## ZNRF1 E3 ubiquitin-protein ligase ZNRF1 in Homo sapiens

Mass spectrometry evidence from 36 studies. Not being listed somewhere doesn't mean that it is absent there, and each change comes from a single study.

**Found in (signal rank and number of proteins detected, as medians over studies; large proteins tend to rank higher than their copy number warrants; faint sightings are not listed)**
* iPSC-derived dopaminergic neurons | rank 4200 of 8800 (1 study)
* induced neurons | rank 3800 of 6800 (2 studies, 3500 to 4200)
* Jurkat cells | rank 4200 of 7500 (3 studies, 3900 to 5400)
* MCF-7 cells | rank 4300 of 7700 (4 studies, 3100 to 5300)
* germinal vesicle oocytes | rank 3900 of 6000 (1 study)
* hESC-derived organoids | rank 4300 of 7200 (1 study)
* U2OS cells | rank 4800 of 8700 (1 study)
* T47D cells | rank 4000 of 5900 (1 study)
* induced pluripotent stem cells | rank 5100 of 8000 (3 studies, 3200 to 6200)
* iPSC-derived neurons | rank 5100 of 7600 (2 studies, 4400 to 5700)
* cerebral organoids | rank 5300 of 7800 (1 study)

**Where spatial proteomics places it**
* cytosol | SGBS adipocytes

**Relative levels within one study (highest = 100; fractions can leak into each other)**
* MCF7 cells 100, HCC70 cells 63, HCC1954 cells 46, LCC2 cells 46, down to HCC1187 cells 39
* MCF7 cells 100, T47D cells 77, BT-20 cells 59, HCC1143 cells 49, down to SUM149PT cells 29
* BE-13 cells 100, COG-LL-394h cells 83, COG-LL-317 cells 76, P12-ICHIKAWA cells 74, down to COG-LL-355h cells 24

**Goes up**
* cortical organoids (IDMA medium) vs undifferentiated iPSCs, in 10-week cortical organoids differentiated from human induced pluripotent stem cells vs human induced pluripotent stem cells (UCLiOO017-A-1 line): quantified only in IDMA organoid (n=3)
* iPSC 201B7 vs parental dermal fibroblasts, in human induced pluripotent stem cells 201B7 vs human dermal fibroblasts HDF1388 in culture: quantified only in iPSC (n=3)
* RMC-7977 (168 h) vs DMSO, in human PANC-1 pancreatic cancer cells: 2.5-fold (n=3)
* day 18 vs day 0 of neuronal induction, 2D culture, in human ReNcell neural stem cells differentiated into neurons: 1.4-fold (n=2)
* day 3 vs day 0 of neuronal induction, 3D culture, in human ReNcell neural stem cells differentiated into neurons: 1.3-fold (n=2)
* day 18 vs day 0 of neuronal induction, 3D culture, in human ReNcell neural stem cells differentiated into neurons: 1.4-fold (n=2)
* differentiated vs undifferentiated, wild type, in human SH-SY5Y neuroblastoma cells: 1.9-fold (n=3)
* SW620 vs SW480 cells, in human SW620 colorectal adenocarcinoma cells vs human SW480 colorectal adenocarcinoma cells: 2-fold (n=3)

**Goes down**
* A. baumannii outer membrane vesicles (100 μg/ml, 3 h) vs PBS, in human A549 lung epithelial cells: 1.8-fold (n=5)
* embryoid body differentiation vs undifferentiated stem cells, in embryoid bodies differentiated from human H9 embryonic stem cells vs human H9 embryonic stem cells: 1.4-fold (n=3)
* YRDC knockdown vs control knockdown, both in high threonine medium, in human GSC456 glioblastoma stem cells: 1.4-fold (n=4)
* hypoxia (1% O2, 1 week) vs normoxia (21% O2), in human HEK293 wild-type cells: 3.3-fold (n=3)
* day 3 of neuronal differentiation vs undifferentiated iPSCs, in human KOLF2.1J iPSCs differentiated into neurons in culture: 2.2-fold (n=5)
* day 7 of neuronal differentiation vs undifferentiated iPSCs, in human KOLF2.1J iPSCs differentiated into neurons in culture: 2.2-fold (n=5)
* day 10 of neuronal differentiation vs undifferentiated iPSCs, in human KOLF2.1J iPSCs differentiated into neurons in culture: 1.6-fold (n=5)
* HSV-1 (MOI 0.1, 5 days) vs mock infection, in human iPSC-derived (KOLF2.1J) neurons differentiated for 21 days: quantified only in mock 5 d (n=3)
* HSV-1 (MOI 1, 5 days) vs mock infection, in human iPSC-derived (KOLF2.1J) neurons differentiated for 21 days: quantified only in mock 5 d (n=3)
* erdafitinib-resistant vs parental, in human JMSU1 bladder cancer cells: 1.6-fold (n=3)
* compound T (48 h) vs DMSO, in human LNCaP cells: quantified only in LNCaP DMSO (n=3)
* long-term estrogen-deprived (LTED) vs parental, both serum-starved and unstimulated, in human MCF7 breast cancer cells: 2-fold (n=3)
* long-term estrogen-deprived (LTED) cells in their own estrogen-free medium vs parental cells in normal medium, in human MCF7 breast cancer cells: 2.1-fold (n=3)
* tamoxifen-resistant (TAMR) cells with 4-hydroxytamoxifen vs parental cells in normal medium, in human MCF7 breast cancer cells: 2-fold (n=3)
* long-term estrogen deprivation vs parental regular medium, in human MCF7 breast cancer cells: 1.8-fold (n=3)
* WEHI-092 (6 h) vs DMSO, in human MDA-MB-231 breast cancer cells: 2.1-fold (n=5)
* IFN-γ (24 h) vs no IFN-γ, both with PTP4A1 siRNA, in human NCI-H1944 lung adenocarcinoma cells: 1.4-fold (n=3)

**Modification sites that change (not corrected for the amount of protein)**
* S123 phosphorylation (Q8ND25): 8 days vs 0 min of differentiation, in human pluripotent stem cells differentiating into cerebral organoids: 1.4-fold higher (n=4)
* S50 phosphorylation (Q8ND25): 10% serum (10 min) vs untreated, in human cardiac myocytes (HCM) in culture: 73-fold lower (n=4)
* S53 phosphorylation (Q8ND25): 10% serum (10 min) vs untreated, in human DLD-1 cells: 2.1-fold lower (n=4)